**merA, Mercuric reductase, Pseudomonas aeruginosa**

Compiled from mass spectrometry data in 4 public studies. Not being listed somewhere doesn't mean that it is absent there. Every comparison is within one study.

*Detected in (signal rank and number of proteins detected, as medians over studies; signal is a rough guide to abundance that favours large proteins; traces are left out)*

* pellicle biofilm  #420 of 1800 (1 study)
* cultured cells  #1700 of 2900 (4 studies, 1100 to 2700)

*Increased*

* Pseudomonas aeruginosa UCBPP-PA14 cells in MOPS minimal medium; nutrient-replete growth vs 48 h nitrogen starvation: 4.2x (n=4)

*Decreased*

* Pseudomonas aeruginosa UCBPP-PA14 cells in MOPS minimal medium; 24 h carbon starvation (after nitrogen starvation) vs 48 h nitrogen starvation: 1.7x (n=4)